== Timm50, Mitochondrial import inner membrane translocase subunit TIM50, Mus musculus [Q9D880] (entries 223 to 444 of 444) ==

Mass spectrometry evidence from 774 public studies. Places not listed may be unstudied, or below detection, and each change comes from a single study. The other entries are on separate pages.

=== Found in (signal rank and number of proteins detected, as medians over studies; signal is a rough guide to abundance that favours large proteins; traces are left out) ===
- skeletal muscle  no. 1500 of 3600 (13 studies, middle half 1300 to 1800)
- forearm bone  no. 2000 of 6400 (1 study)
- submandibular gland  no. 1500 of 3900 (1 study)
- kidney glomerulus  no. 2300 of 8800 (1 study)
- neural retina  no. 2000 of 6200 (2 studies, 1900 to 2000)
- mesangial cells  no. 1500 of 3500 (1 study)
- pre-B cells  no. 1400 of 3000 (2 studies, 900 to 1800)
- Hoxb8-derived macrophages  no. 1800 of 5100 (2 studies, 1400 to 2200)
- testis  no. 1800 of 5200 (9 studies, middle half 1700 to 2100)
- podocytes  no. 1900 of 5500 (2 studies, 1300 to 2400)
- bone marrow-derived macrophages  no. 1700 of 4300 (12 studies, middle half 1300 to 2000)
- cortical neurons (Mus musculus with West Nile virus)  no. 1800 of 4800 (1 study)
- gastrocnemius muscle  no. 1500 of 3400 (5 studies, 1000 to 1800)
- frontal cortex  no. 1900 of 5400 (2 studies, 1500 to 2200)
- bone marrow monocytes  no. 1600 of 4100 (1 study)
- Pfa1 embryonic fibroblasts  no. 1100 of 1900 (1 study)
- natural killer cells  no. 1700 of 4600 (2 studies, 1200 to 2300)
- lineage-negative bone marrow cells  no. 1600 of 4000 (1 study)
- alveolar macrophages  no. 1600 of 4000 (1 study)
- B cells  no. 2000 of 6000 (3 studies, 1700 to 2400)
- epididymal white adipose tissue  no. 1800 of 4800 (5 studies, 1200 to 2300)
- spinal cord neural stem cells  no. 1900 of 5400 (1 study)
- circle of Willis  no. 1600 of 4000 (1 study)
- small cell lung cancer cells  no. 2000 of 5700 (1 study)
- olfactory bulb  no. 1600 of 3600 (3 studies, 1300 to 2400)
- splenic CD4+ T cells  no. 1100 of 1700 (1 study)
- prefrontal cortex  no. 2000 of 5600 (4 studies, 1600 to 3000)
- tail tendon  no. 1300 of 2300 (1 study)
- cortical thymic epithelial cells  no. 1400 of 2900 (1 study)
- preMegE bone marrow progenitors  no. 1800 of 4200 (1 study)
- lung fibroblasts  no. 2300 of 7100 (1 study)
- cecal submucosal edema  no. 1200 of 2100 (1 study)
- sublingual gland  no. 1700 of 3900 (1 study)
- glomerular endothelial cells  no. 1700 of 4000 (1 study)
- striatum  no. 2200 of 6100 (6 studies, 1600 to 2500)
- EpH4 cells  no. 1200 of 1800 (1 study)
- spinal cord  no. 1600 of 3400 (4 studies, 1200 to 2100)
- aortic root  no. 1400 of 2400 (1 study)
- bone marrow-derived macrophages (Mus musculus with Mycobacterium avium)  no. 1300 of 2100 (1 study)
- triceps brachii muscle  no. 1300 of 2000 (1 study)
- Hoxb8-FL cells  no. 1500 of 2600 (1 study)
- pulmonary artery smooth muscle cells  no. 1400 of 2200 (1 study)
- ventral tegmental area  no. 1700 of 3200 (1 study)
- thoracic aorta  no. 2600 of 7900 (1 study)
- colon (Mus musculus with Citrobacter rodentium)  no. 2000 of 4700 (1 study)
- lung  no. 2200 of 5800 (17 studies, middle half 1600 to 2700)
- dentate gyrus  no. 2000 of 4700 (1 study)
- ML-1 cells  no. 2500 of 7000 (1 study)
- lens  no. 1600 of 3100 (2 studies, 1400 to 1900)
- naive CD8+ T cells  no. 2000 of 4700 (2 studies, 1800 to 2300)
- quadriceps muscle  no. 1900 of 4000 (3 studies, 1400 to 2200)
- prostate  no. 1600 of 3100 (2 studies, 1500 to 1700)
- muscle-tendon junction  no. 1700 of 3400 (1 study)
- 1-cell embryo  no. 1500 of 2500 (1 study)
- Th17 cells  no. 2000 of 4600 (2 studies, 1400 to 2700)
- reticulocytes  no. 1500 of 2500 (1 study)
- marginal zone B cells  no. 2100 of 4900 (1 study)
- splenic marginal zone B cells  no. 2100 of 4900 (1 study)
- RIL-175 cells  no. 1300 of 1900 (1 study)
- calvaria  no. 2000 of 4600 (1 study)
- LLC cells  no. 2200 of 5500 (1 study)
- hippocampal CA pyramidal cell layer  no. 1900 of 3800 (1 study)
- cortico-hippocampal neurons  no. 1900 of 3800 (1 study)
- cardiac endothelial cells  no. 1500 of 2100 (1 study)
- forepaw  no. 1900 of 3500 (1 study)
- dentate gyrus granule cell layer  no. 2000 of 3700 (1 study)
- bone marrow neutrophils  no. 2100 of 4000 (3 studies, 620 to 2300)
- neocortex  no. 2400 of 5100 (1 study)
- skin fibroblasts  no. 2400 of 5400 (1 study)
- lung neutrophils  no. 2100 of 4000 (2 studies, 1800 to 2400)
- skin  no. 1800 of 2700 (3 studies, 1400 to 1800)
- cortical GFP-negative cells  no. 2100 of 3900 (2 studies, 1600 to 2600)
- nucleus accumbens  no. 2600 of 5400 (1 study)
- liver endothelial cells  no. 2300 of 4100 (1 study)
- blood basophils  no. 2300 of 3700 (1 study)
- spleen T cells  no. 2200 of 3300 (1 study)
- blood myeloid cells  no. 3100 of 6000 (1 study)
- pericytes  no. 2800 of 5000 (1 study)
- alveolar type 2 cells  no. 2500 of 3700 (1 study)
- nucleus pulposus  no. 2800 of 4300 (1 study)
- hippocampal graft (Homo sapiens with Mus musculus)  no. 4700 of 7600 (1 study)

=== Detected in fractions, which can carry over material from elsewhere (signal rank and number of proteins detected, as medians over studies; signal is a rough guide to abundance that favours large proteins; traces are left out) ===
- GT1-7 cells, mitochondria  no. 65 of 3400 (1 study)
- brown adipocytes, mitochondria  no. 220 of 3200 (1 study)
- GT1-7 cells, light organelle pellet  no. 280 of 3500 (1 study)
- mesothelial cells, membranes  no. 440 of 6000 (1 study)
- hepatic stellate cells, membranes  no. 360 of 3900 (1 study)
- small intestinal epithelial cells, membranes  no. 500 of 6400 (1 study)
- bone marrow, membranes  no. 590 of 8500 (1 study)
- frontal cortex, synaptosomes  no. 380 of 3000 (1 study)
- heart, decellularized extracellular matrix  no. 380 of 2600 (1 study)
- heart, mitochondria  no. 270 of 1300 (6 studies, 190 to 370)
- brain endothelial cells, extracellular vesicles  no. 530 of 4900 (1 study)
- brown adipose tissue, mitochondria  no. 260 of 1100 (7 studies, 180 to 410)
- heart, integral membranes  no. 260 of 1100 (1 study)
- kidney, mitochondria  no. 310 of 1600 (1 study)
- brain, mitochondria  no. 400 of 2500 (2 studies, 200 to 590)
- skeletal muscle, mitochondria  no. 270 of 1000 (1 study)
- brain microvessels, microvascular fragments  no. 840 of 9100 (1 study)
- striatum synaptosomes, synaptosomes  no. 450 of 2500 (1 study)
- embryonic stem cells, nucleus  no. 740 of 6700 (1 study)
- kidney, integral membranes  no. 400 of 1700 (1 study)
- intestinal organoids, mitochondria  no. 530 of 2700 (1 study)
- liver, mitochondria  no. 470 of 2000 (3 studies, 410 to 470)
- prefrontal cortex, synaptic membranes  no. 600 of 3100 (1 study)
- heart, membranes  no. 690 of 3800 (2 studies, 500 to 880)
- hippocampus, autophagic vesicles  no. 480 of 1800 (1 study)
- splenic dendritic cells, intracellular compartment  no. 440 of 1500 (1 study)
- striatum, synaptic membranes  no. 620 of 2700 (2 studies, 600 to 640)
- hippocampus, synaptosomes  no. 860 of 4800 (5 studies, 610 to 1200)
- embryonic stem cells, mitotic chromosomes  no. 700 of 3100 (1 study)
- lung, integral membranes  no. 600 of 2200 (1 study)
- stem cells, chromatin  no. 850 of 4300 (1 study)
- embryonic fibroblasts, membranes  no. 820 of 3700 (1 study)
- cerebellum, synaptic membranes  no. 750 of 3000 (1 study)
- retina, membranes  no. 890 of 4200 (1 study)
- spleen, integral membranes  no. 650 of 2200 (1 study)
- heart left ventricle, soluble fraction  no. 870 of 3800 (1 study)
- C2C12 cells, cytoplasm  no. 1200 of 6900 (1 study)
- hippocampus, synaptic membranes  no. 790 of 2900 (1 study)
- cerebral cortex, synaptosomes  no. 1200 of 6400 (2 studies, 1000 to 1400)
- pancreas, soluble fraction  no. 1000 of 4000 (1 study)
- brain and spinal cord, myelin  no. 1100 of 4400 (1 study)
- striatum, synaptosomes  no. 1500 of 7800 (1 study)
- spinal cord, insoluble fraction  no. 1100 of 3800 (1 study)
- brain, membranes  no. 1100 of 4000 (2 studies, 1000 to 1200)
- cortical neuron soma, soma  no. 1300 of 5800 (1 study)
- liver, cytoplasm  no. 1500 of 6600 (1 study)
- embryonic stem cells, nuclear extract  no. 1100 of 3800 (1 study)
- cortical neuron neurites, neurites  no. 1400 of 4500 (1 study)
- gonadal white adipocytes, culture medium  no. 1700 of 6900 (1 study)
- cerebral cortex, synaptoneurosomes  no. 2200 of 8600 (1 study)
- liver, nuclear extract  no. 1900 of 6500 (1 study)
- kidney, nuclear extract  no. 2100 of 7200 (1 study)

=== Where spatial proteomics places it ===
- mitochondrion  cortical neurons, primary neurons, kidney, liver, tibialis anterior muscle, E14TG2a cells, RAW264.7 cells

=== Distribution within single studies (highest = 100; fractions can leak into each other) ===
- kidney 100, lung 96, spleen 38, thymus 36
- blastocyst 100, morula 73, MII oocytes 62, late 1-cell embryo 54, down to 4-cell embryo 35
- BV-2 cells 100, cultured microglia 51, microglia 48
- kidney 100, liver 56, brain 52
- kidney 100, heart 94, gonadal adipose tissue 87, subcutaneous white adipose tissue 82, down to small intestine 33
- fractions of 4T1 cells: blebbisomes 100, motile vesicles 32, 2800 g pellet 18, large extracellular vesicles 5, down to small extracellular vesicles 2

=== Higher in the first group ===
- LPS + IL-4 stimulation vs naive [primary B cells from mouse lymph nodes, activated in culture]: 1.6x (n=3)
- activated vs naive [primary B cells from mouse lymph nodes]: 1.8x (n=3)
- anti-CD40 + IL-4 (40 h) vs naive [B cells purified from lymph nodes of adult C57BL/6 mice]: 1.6x (n=3)
- anti-IgM (40 h) vs naive [B cells purified from lymph nodes of adult C57BL/6 mice]: 2.2x (n=3)
- anti-IgM + anti-CD40 (40 h) vs naive [B cells purified from lymph nodes of adult C57BL/6 mice]: 2.3x (n=3)
- anti-IgM + anti-CD40 + IL-4 (40 h) vs naive [B cells purified from lymph nodes of adult C57BL/6 mice]: 2.3x (n=3)
- anti-IgM + IL-4 (40 h) vs naive [B cells purified from lymph nodes of adult C57BL/6 mice]: 2x (n=3)
- blastocyst vs full-grown oocyte [blastocysts from C57BL/6J female x PWK/PhJ male mice, cultured in vitro from 8-cell embryos vs full-grown oocytes of C57BL/6J female mice]: 2.3x (n=2)
- LPS (48 h) vs untreated, wild type [bone marrow-derived macrophages from mice]: 1.8x (n=3)
- cold (6 °C) for 3 days vs thermoneutrality (30 °C) [crude mitochondrial fraction from brown adipose tissue of adult mice]: 1.6x (n=3)
- cold (6 °C) for 7 days vs thermoneutrality (30 °C) [crude mitochondrial fraction from brown adipose tissue of adult mice]: 1.9x (n=3)
- 12 weeks high-fat diet vs chow diet, in wild type [brown adipose tissue of mice]: 1.7x (n=4)
- CD3/CD28 stimulation for 48 h vs not stimulated, Foxk1 knockout [CD8+ T cells from wild-type mice]: 1.9x (n=4)
- DSS colitis day 80 vs healthy [decellularized extracellular matrix of colon from mice]: 2.4x (n=5)
- CYLD-deficient vs wild-type, day 4 of reprogramming [mouse embryonic fibroblasts and early iPSC colonies during reprogramming with Yamanaka factors]: 1.6x (n=3)
- day 3 vs day 0 of reprogramming, wild-type [mouse embryonic fibroblasts and early iPSC colonies during reprogramming with Yamanaka factors]: 1.7x (n=3)
- COX10 knockout vs wild type [gastrocnemius muscle of adult male mice]: 1.8x (n=3)
- Ssbp1 knockout vs control [ultrapure mitochondria isolated from hearts of 17-week-old mice]: 1.4x (n=5)
- cardiac-specific Cox10 knockout vs wild type [heart of young mice]: 1.5x (n=5)
- Lrpprc knockout vs control [Percoll-purified mitochondria from hearts of mice]: 1.6x (n=3)
- 4 weeks vs 1 week of age [kidney of C57BL/6J mice]: 1.9x (n=10)
- DEN-induced tumor vs saline-treated liver [mitochondria isolated from liver of adult C3H/HeJ mice]: 1.8x (n=8)
- NPLC0393 vs no NPLC0393, both with CCl4 [liver of male C57BL/6 mice]: 1.4x (n=3)
- NRF1 knockout vs control [liver of adult C57BL/6 mice]: 2x (n=12)
- liver-specific Lonp1 knockout vs wild type [liver of mice]: 2.3x (n=3)
- 8F mini-oocytes (day 21) vs in vivo fully grown oocytes [oocyte-like cells (mini-oocytes) induced in culture from mouse embryonic stem cells vs fully grown oocytes collected from ovaries of mice]: 1.8x (n=3)
- morula vs 8-cell embryo [mouse oocytes and preimplantation embryos]: 1.7x (n=3)
- 24 h activation with anti-CD3/CD28 vs resting, young mice [naive CD4+ T cells purified from spleens of mice]: 1.8x (n=3)
- zygotene vs leptotene spermatocytes [sorted male germ cells from mouse testis]: 1.8x (n=3)
- cold (5 °C) vs thermoneutral (30 °C), 3 weeks [subcutaneous white adipose tissue of male C57BL/6J mice]: 2.4x (n=5)
- Stat3 S727 mutant vs wild type [in vitro differentiated Th17 T cells from mouse]: 1.8x (n=4)
- 5% protein vs 20% protein diet, both high-carbohydrate, wild type [white adipose tissue of mice]: 1.6x (n=4)

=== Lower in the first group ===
- Lactobacillus reuteri lysate vs untreated, day 8 of differentiation [3T3-L1 adipocytes differentiated in culture]: 2x (n=4)
- Usp30 knockout vs wild type, IL-2 maintained [in vitro activated cytotoxic T lymphocytes from mouse, maintained in IL-2]: 4.2x (n=4)
- Usp30 knockout vs wild type, both restimulated with anti-CD3 for 4.5 h [in vitro activated cytotoxic T lymphocytes from mouse, maintained in IL-2]: 3.7x (n=4)
- Usp30 knockout vs wild type, both restimulated with anti-CD3 for 4.5 h plus cycloheximide [in vitro activated cytotoxic T lymphocytes from mouse, maintained in IL-2]: 5.1x (n=4)
- serum/LIF steady state vs 2iL ground state [mouse E14Tg2a embryonic stem cells]: 1.6x (n=3)
- 4 weeks high-fat diet then 4 weeks chow vs 8 weeks regular chow [epididymal visceral white adipose tissue of mice]: 1.8x (n=5)
- medium from Atg7 knockout adipocytes vs medium from wild type adipocytes, both on high-fat diet [medium conditioned for 24 h by gonadal white adipose tissue adipocytes from high-fat-diet-fed mice]: 1.5x (n=4)
- Rbm20 P635L knock-in vs wild type [NP-40 soluble fraction of left ventricles of 14-17 week old mice]: 1.4x (n=6)
- Rbm20 R636Q knock-in vs wild type [NP-40 soluble fraction of left ventricles of 14-17 week old mice]: 1.4x (n=6)
- Pam3CSK4 (100 ng/mL, 6 h) vs untreated [immortalized bone-marrow-derived macrophages from mice]: 2.2x (n=3)
- Pam3CSK4 priming then transfected Kdo2-lipid A vs untreated [immortalized bone-marrow-derived macrophages from mice]: 7.3x (n=3)
- Pam3CSK4 priming then transfected lipid IVa vs untreated [immortalized bone-marrow-derived macrophages from mice]: 4.1x (n=3)
- high-fat diet-induced obesity vs chow-fed control [inguinal white adipose tissue of adult male C57BL/6J mice]: 1.7x (n=5)
- Coxiella burnetii infection vs uninfected [extracellular vesicles from J774 mouse macrophage cultures]: 2.7x
- unilateral ureteral obstruction vs sham operation [kidney of adult mice]: 7.9x (n=5)
- postnatal day 1 vs embryonic day 15.5, wild type [whole lenses of postnatal day 1 C57BL/6J mice vs whole lenses of embryonic day 15.5 C57BL/6J mice]: 1.4x (n=3)
- Apc/Smad4 intestinal cancer cachexia vs wild-type littermates, females [liver of C57BL/6N-background mice]: 1.6x (n=2)
- SEKI melanoma xenograft cachexia vs tumour-free controls, males [liver of BALB/c nude mice]: 1.5x (n=2)
- valinomycin vs vehicle [mouse NIH-3T3 fibroblasts]: 2.1x (n=3)
- valinomycin with oleic acid vs valinomycin alone [mouse NIH-3T3 fibroblasts]: 1.9x (n=3)
- postnatal day 15 vs day 10 [oocytes isolated from mouse ovaries]: 2x (n=6)
- Pkp2 conditional knockout vs control [right ventricle of mice]: 1.4x (n=5)

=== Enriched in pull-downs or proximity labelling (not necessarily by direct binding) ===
- Twinkle-K320E-APEX2 vs empty vector [APEX2 proximity-labelling streptavidin pull-downs from mouse C2C12 myoblasts]: quantified only in K320E-APEX2 (n=3)
- VGLL3-Flag pull-down vs empty vector control, differentiated myotubes [anti-FLAG pull-downs from mouse C2C12 myotubes differentiated for 72 h and transduced with retrovirus]: 2.2x (n=3)
- CD5-OST pull-down vs wild-type control pull-down, not stimulated [Strep-Tactin pull-downs from short-term expanded primary CD4+ T cells of mice]: 2.7x (n=3)
- CD5-OST pull-down vs wild-type control pull-down, anti-CD3 and anti-CD4 stimulation for 30 s [Strep-Tactin pull-downs from short-term expanded primary CD4+ T cells of mice]: 4.3x (n=3)
- CD5-OST pull-down vs wild-type control pull-down, anti-CD3 and anti-CD4 stimulation for 120 s [Strep-Tactin pull-downs from short-term expanded primary CD4+ T cells of mice]: 2.6x (n=3)
- CD5-OST pull-down vs wild-type control pull-down, anti-CD3 and anti-CD4 stimulation for 300 s [Strep-Tactin pull-downs from short-term expanded primary CD4+ T cells of mice]: 3.2x (n=3)
- wild-type bait pull-down vs control pull-down [affinity pull-downs from cultured mouse cells]: 2.3x (n=3)
- ATG7(2) pull-down vs empty vector pull-down [anti-FLAG pull-downs from Atg7 knockout mouse embryonic fibroblasts]: 5.9x (n=3)
- GFP-liprin-α1 pull-down vs GFP alone, basal glucose [anti-GFP pull-downs from mouse MIN6 cells expressing GFP-liprin-α1 vs anti-GFP pull-downs from mouse MIN6 cells expressing GFP]: quantified only in Liprin basal (n=3)
- HA-FLAG-CCNF pull-down vs HA-FLAG-TBC1D7 pull-down [anti-HA pull-downs from mouse N2a cells stably expressing HA-FLAG-tagged proteins]: 6.8x (n=3)

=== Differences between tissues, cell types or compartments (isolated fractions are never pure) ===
- MoVes vs small EVs [extracellular vesicles from mouse 4T1 breast cancer cells]: 23x higher (n=3)
- MoVes vs large EVs [extracellular vesicles from mouse 4T1 breast cancer cells]: 5x higher (n=3)
- heart vs brown adipose tissue [Mus musculus mitochondria]: 1.9x lower (n=5)
- crypt region (Paneth cell-enriched) vs smooth muscle [laser-capture microdissected regions of mouse small intestine]: 1.6x higher (n=3)
- kidney vs brain [Mus musculus]: 1.7x higher (n=2)
- kidney vs brain [Mus musculus]: 1.9x higher (n=2)
- kidney vs liver, ZT7 [Mus musculus nuclear extract]: 2.1x higher (n=3)
- lung vs liver, ZT10 [Mus musculus nuclear extract]: 2.1x lower (n=3)
- preCFU-E vs preMegE, both wild type [Mus musculus]: 1.5x higher (n=3)
- outer nuclear layer vs photoreceptor segments, in control mice [Mus musculus]: 19x lower (n=6)
- right atrium vs right ventricle [heart tissue of mice]: 1.8x lower (n=3)
- exosomes vs parental cell lysate [Mus musculus T-cell blasts]: 84x lower (n=3)
- TIS vs parental cell lysate [Mus musculus T-cell blasts]: 16x lower (n=3)
- exosomes vs parental cell lysate [Mus musculus T-cell blasts]: 13x lower (n=3)

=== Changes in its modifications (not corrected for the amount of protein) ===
- S341 phosphorylation (Q9D880): insulin (100 nM, 10 min) vs no insulin, in control cells [mouse 3T3-L1 adipocytes differentiated in culture]: 6.1x higher (n=6)
- S341 phosphorylation (Q9D880): insulin (100 nM, 10 min) vs no insulin, in chronic insulin-treated cells [mouse 3T3-L1 adipocytes differentiated in culture]: 4.4x higher (n=4)
- S341 phosphorylation (Q9D880): insulin (100 nM, 10 min) vs no insulin, in dexamethasone-treated cells [mouse 3T3-L1 adipocytes differentiated in culture]: 5.9x higher (n=4)
- S341 phosphorylation (Q9D880): insulin (100 nM, 10 min) vs no insulin, in TNF-treated cells [mouse 3T3-L1 adipocytes differentiated in culture]: 4.5x higher (n=4); this study has 2 more such comparisons